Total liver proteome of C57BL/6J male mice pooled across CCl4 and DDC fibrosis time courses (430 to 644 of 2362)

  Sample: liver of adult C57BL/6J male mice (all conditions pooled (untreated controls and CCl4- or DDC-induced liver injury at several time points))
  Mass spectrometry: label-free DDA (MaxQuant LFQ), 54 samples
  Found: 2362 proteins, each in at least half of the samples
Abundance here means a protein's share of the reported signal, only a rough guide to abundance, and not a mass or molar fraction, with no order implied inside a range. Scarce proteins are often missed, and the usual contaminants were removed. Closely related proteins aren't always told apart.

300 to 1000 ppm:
  Aars1, Alanine--tRNA ligase, cytoplasmic
  Abcb11, Bile salt export pump
  Acsm5, Acyl-coenzyme A synthetase ACSM5, mitochondrial
  Agmat, Guanidino acid hydrolase, mitochondrial
  Akr7a2, Aflatoxin B1 aldehyde reductase member 2
  Atp5po, ATP synthase peripheral stalk subunit OSCP, mitochondrial
  Bckdha, 2-oxoisovalerate dehydrogenase subunit alpha, mitochondrial
  Cap1, Adenylyl cyclase-associated protein 1
  Cct5, T-complex protein 1 subunit epsilon
  Col6a1, Collagen alpha-1(VI) chain
  Copb1, Coatomer subunit beta
  Coq6, Ubiquinone biosynthesis monooxygenase COQ6, mitochondrial
  Cyp2a5, Cytochrome P450 2A5
  Cyp3a13, Cytochrome P450 3A13
  Dhdh, Trans-1,2-dihydrobenzene-1,2-diol dehydrogenase
  Dlat, Dihydrolipoyllysine-residue acetyltransferase component of pyruvate dehydrogenase complex, mitochondrial
  Gcat, 2-amino-3-ketobutyrate coenzyme A ligase, mitochondrial
  Gckr, Glucokinase regulatory protein
  Gldc, Glycine dehydrogenase (decarboxylating), mitochondrial
  Gss, Glutathione synthetase
  Gsta4, Glutathione S-transferase A4
  H1-4, Histone H1.4
  Lman1, Protein ERGIC-53
  Macroh2a1, Core histone macro-H2A.1
  Mccc2, Methylcrotonoyl-CoA carboxylase beta chain, mitochondrial
  Ndufa4, Cytochrome c oxidase subunit NDUFA4
  Ndufs2, NADH dehydrogenase [ubiquinone] iron-sulfur protein 2, mitochondrial
  Papss2, Bifunctional 3'-phosphoadenosine 5'-phosphosulfate synthase 2
  Pgrmc1, Membrane-associated progesterone receptor component 1
  Pon1, Serum paraoxonase/arylesterase 1
  Psma2, Proteasome subunit alpha type-2
  Rab1a, Ras-related protein Rab-1A
  Rpl22, Large ribosomal subunit protein eL22
  Rpl23a, Large ribosomal subunit protein uL23
  Rps24, Small ribosomal subunit protein eS24
  Sec14l4, SEC14-like protein 4
  Sephs2, Selenide, water dikinase 2
  Slc25a1, Tricarboxylate transport protein, mitochondrial
  Sod1, Superoxide dismutase [Cu-Zn]
  Spr, Sepiapterin reductase
  Sqor, Sulfide:quinone oxidoreductase, mitochondrial
  Suox, Sulfite oxidase, mitochondrial
  Tars1, Threonine--tRNA ligase 1, cytoplasmic
  Ttc38, Tetratricopeptide repeat protein 38
  Ugt1a6, UDP-glucuronosyltransferase 1A6

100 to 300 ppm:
  Acaa1a, 3-ketoacyl-CoA thiolase A, peroxisomal
  Acad8, Isobutyryl-CoA dehydrogenase, mitochondrial
  Acad9, Complex I assembly factor ACAD9, mitochondrial
  Acadsb, Short/branched chain specific acyl-CoA dehydrogenase, mitochondrial
  Actr2, Actin-related protein 2
  Acy3, N-acyl-aromatic-L-amino acid amidohydrolase (carboxylate-forming)
  Aldh5a1, Succinate-semialdehyde dehydrogenase, mitochondrial
  Aldoa, Fructose-bisphosphate aldolase A
  Anxa4, Annexin A4
  Ap2b1, AP-2 complex subunit beta
  Apob, Apolipoprotein B-100
  Arcn1, Coatomer subunit delta
  Arpc2, Actin-related protein 2/3 complex subunit 2
  Arpc4, Actin-related protein 2/3 complex subunit 4
  Aspdh, Aspartate dehydrogenase domain-containing protein
  Atic, Bifunctional purine biosynthesis protein ATIC
  Atp6v1a, V-type proton ATPase catalytic subunit A
  Bckdhb, 2-oxoisovalerate dehydrogenase subunit beta, mitochondrial
  Blvrb, Flavin reductase (NADPH)
  C4b, Complement C4-B
  Cand1, Cullin-associated NEDD8-dissociated protein 1
  Cct6a, T-complex protein 1 subunit zeta
  Cct7, T-complex protein 1 subunit eta
  Cluh, Clustered mitochondria protein homolog
  Cndp2, Cytosolic non-specific dipeptidase
  Coasy, Bifunctional coenzyme A synthase
  Col14a1, Collagen alpha-1(XIV) chain
  Col1a1, Collagen alpha-1(I) chain
  Col6a2, Collagen alpha-2(VI) chain
  Copb2, Coatomer subunit beta'
  Cox6c, Cytochrome c oxidase subunit 6C
  Cp, Ceruloplasmin
  Cpox, Oxygen-dependent coproporphyrinogen-III oxidase, mitochondrial
  Ctsb, Cathepsin B
  Cyb5b, Cytochrome b5 type B
  Cyp2c23, Cytochrome P450 2C44
  Cyp2c50, Cytochrome P450 2C50
  Dbi, Acyl-CoA-binding protein
  Ddb1, DNA damage-binding protein 1
  Ddx39b, Spliceosome RNA helicase Ddx39b
  Ddx5, Probable ATP-dependent RNA helicase DDX5
  Decr2, Peroxisomal 2,4-dienoyl-CoA reductase [(3E)-enoyl-CoA-producing]
  Dhfr, Dihydrofolate reductase
  Dhrs1, Dehydrogenase/reductase SDR family member 1
  Dpp3, Dipeptidyl peptidase 3
  Dpp4, Dipeptidyl peptidase 4
  Dstn, Destrin
  Ebp, 3-beta-hydroxysteroid-Delta(8),Delta(7)-isomerase
  Egfr, Epidermal growth factor receptor
  Eif2s3x, Eukaryotic translation initiation factor 2 subunit 3, X-linked
  Eif3a, Eukaryotic translation initiation factor 3 subunit A
  Eif3b, Eukaryotic translation initiation factor 3 subunit B
  Ethe1, Persulfide dioxygenase ETHE1, mitochondrial
  Faah, Fatty-acid amide hydrolase 1
  Fech, Ferrochelatase, mitochondrial
  Fga, Fibrinogen alpha chain
  Flna, Filamin-A
  Galm, Galactose mutarotase
  Gm4952, Glycine N-acyltransferase-like protein
  Gstk1, Glutathione S-transferase kappa 1
  Gstt1, Glutathione S-transferase theta-1
  Gys2, Glycogen [starch] synthase, liver
  H3-3a/H3-5, Histone H3.3
  Hagh, Hydroxyacylglutathione hydrolase, mitochondrial
  Hao1, 2-Hydroxyacid oxidase 1
  Hba, Hemoglobin subunit alpha
  Hibch, 3-hydroxyisobutyryl-CoA hydrolase, mitochondrial
  Hmgb1, High mobility group protein B1
  Hmgcl, Hydroxymethylglutaryl-CoA lyase, mitochondrial
  Hmgcs1, Hydroxymethylglutaryl-CoA synthase, cytoplasmic
  Hnrnpf, Heterogeneous nuclear ribonucleoprotein F
  Hpx, Hemopexin
  Hsd17b12, Very-long-chain 3-oxoacyl-CoA reductase
  Hsd3b3, 3 beta-hydroxysteroid dehydrogenase/Delta 5-->4-isomerase type 3
  Hspe1, 10 kDa heat shock protein, mitochondrial
  Iah1, Isoamyl acetate-hydrolyzing esterase 1 homolog
  Ide, Insulin-degrading enzyme
  Immt, MICOS complex subunit Mic60
  Keg1, Glycine N-acyltransferase-like protein Keg1
  Kyat1, Kynurenine--oxoglutarate transaminase 1
  Lactb2, Endoribonuclease LACTB2
  Ldhd, Probable D-lactate dehydrogenase, mitochondrial
  Lgals9, Galectin-9
  Lman2, Vesicular integral-membrane protein VIP36
  Lrp1, Prolow-density lipoprotein receptor-related protein 1
  Lrrc59, Leucine-rich repeat-containing protein 59
  Mettl26, Methyltransferase-like 26
  Mpc2, Mitochondrial pyruvate carrier 2
  Mpst, 3-mercaptopyruvate sulfurtransferase
  Mup18/Mup6/Mup11, Major urinary protein 18
  Mup20, Major urinary protein 20
  Naca, Nascent polypeptide-associated complex subunit alpha, muscle-specific form
  Nadk2, NAD kinase 2, mitochondrial
  Naprt, Nicotinate phosphoribosyltransferase
  Nars1, Asparagine--tRNA ligase, cytoplasmic
  Nat8f2, N-acetyltransferase family 8 member 2
  Nit1, Deaminated glutathione amidase
  Nme2, Nucleoside diphosphate kinase B
  Nqo2, Ribosyldihydronicotinamide dehydrogenase [quinone]
  Nsdhl, Sterol-4-alpha-carboxylate 3-dehydrogenase, decarboxylating
  Nudt7, Peroxisomal coenzyme A diphosphatase NUDT7
  Pa2g4, Proliferation-associated protein 2G4
  Paics, Bifunctional phosphoribosylaminoimidazole carboxylase/phosphoribosylaminoimidazole succinocarboxamide synthetase
  Pcbd1, Pterin-4-alpha-carbinolamine dehydratase
  Pcyt2, Ethanolamine-phosphate cytidylyltransferase
  Pdha1, Pyruvate dehydrogenase E1 component subunit alpha, somatic form, mitochondrial
  Pdhb, Pyruvate dehydrogenase E1 component subunit beta, mitochondrial
  Pdia5, Protein disulfide-isomerase A5
  Pls3, Plastin-3
  Prdx3, Thioredoxin-dependent peroxide reductase, mitochondrial
  Prodh, Proline dehydrogenase 1, mitochondrial
  Psma6, Proteasome subunit alpha type-6
  Psma7, Proteasome subunit alpha type-7
  Psmb1, Proteasome subunit beta type-1
  Psmb4, Proteasome subunit beta type-4
  Psmc1, 26S proteasome regulatory subunit 4
  Psmd1, 26S proteasome non-ATPase regulatory subunit 1
  Psmd2, 26S proteasome non-ATPase regulatory subunit 2
  Psmd3, 26S proteasome non-ATPase regulatory subunit 3
  Ptbp1, Polypyrimidine tract-binding protein 1
  Ptgr3, Prostaglandin reductase-3
  Q91V76, Ester hydrolase C11orf54 homolog
  Rab14, Ras-related protein Rab-14
  Rab7a, Ras-related protein Rab-7a
  Rars1, Arginine--tRNA ligase, cytoplasmic
  Rdx, Radixin
  Reep6, Receptor expression-enhancing protein 6
  Rpl12, Large ribosomal subunit protein uL11
  Rpl13a, Large ribosomal subunit protein uL13
  Rpl17, Large ribosomal subunit protein uL22
  Rpl18a, Large ribosomal subunit protein eL20
  Rpl19, Large ribosomal subunit protein eL19
  Rpl21, Large ribosomal subunit protein eL21
  Rpl24, Large ribosomal subunit protein eL24
  Rpl26, Large ribosomal subunit protein uL24
  Rpl27a, Large ribosomal subunit protein uL15
  Rpl28, Large ribosomal subunit protein eL28
  Rpl30, Large ribosomal subunit protein eL30
  Rpl31, Large ribosomal subunit protein eL31
  Rpl32, Large ribosomal subunit protein eL32
  Rpl35, Large ribosomal subunit protein uL29
  Rps17, Small ribosomal subunit protein eS17
  Rps23, Small ribosomal subunit protein uS12
  Rps25, Small ribosomal subunit protein eS25
  Rps26, Small ribosomal subunit protein eS26
  Rrbp1, Ribosome-binding protein 1
  Sar1b, Small COPII coat GTPase SAR1B
  Sdhb, Succinate dehydrogenase [ubiquinone] iron-sulfur subunit, mitochondrial
  Serpina1d, Alpha-1-antitrypsin 1-4
  Slc25a11, Mitochondrial 2-oxoglutarate/malate carrier protein
  Slc25a22, Mitochondrial glutamate carrier 1
  Sod2, Superoxide dismutase [Mn], mitochondrial
  Sptbn1, Spectrin beta chain, non-erythrocytic 1
  Ssr4, Translocon-associated protein subunit delta
  Stt3a, Dolichyl-diphosphooligosaccharide--protein glycosyltransferase subunit STT3A
  Sult1d1, Sulfotransferase 1 family member D1
  Taldo1, Transaldolase
  Tln1, Talin-1
  Tmed10, Transmembrane emp24 domain-containing protein 10
  Tmem205, Transmembrane protein 205
  Tpm3, Tropomyosin alpha-3 chain
  Tuba4a, Tubulin alpha-4A chain
  Tubb5, Tubulin beta-5 chain
  Uggt1, UDP-glucose:glycoprotein glucosyltransferase 1
  Ugt1a9, UDP-glucuronosyltransferase 1A9
  Ugt3a2, UDP-glucuronosyltransferase 3A2
  Uqcrfs1, Cytochrome b-c1 complex subunit Rieske, mitochondrial
  Vwa8, von Willebrand factor A domain-containing protein 8
  Xylb, Xylulose kinase
  Ywhag, 14-3-3 protein gamma